# kelch-like family member 31 (KLHL31) in Sus scrofa [ENSSSCP00000001617]

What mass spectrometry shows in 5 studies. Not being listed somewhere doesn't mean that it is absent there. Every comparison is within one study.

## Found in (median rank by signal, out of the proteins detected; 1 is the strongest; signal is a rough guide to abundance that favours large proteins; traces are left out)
heart | no. 270 of 2400 (1 study)
skeletal muscle | no. 990 of 3000 (1 study)
fermented sausage (Sus scrofa with Lactococcus lactis) | no. 860 of 1900 (1 study)
longissimus dorsi muscle | no. 1400 of 5100 (1 study)
left atrium | no. 1700 of 5200 (1 study)
right atrium | no. 1800 of 5200 (1 study)
right ventricle | no. 1800 of 5000 (1 study)
left ventricle | no. 1800 of 5000 (1 study)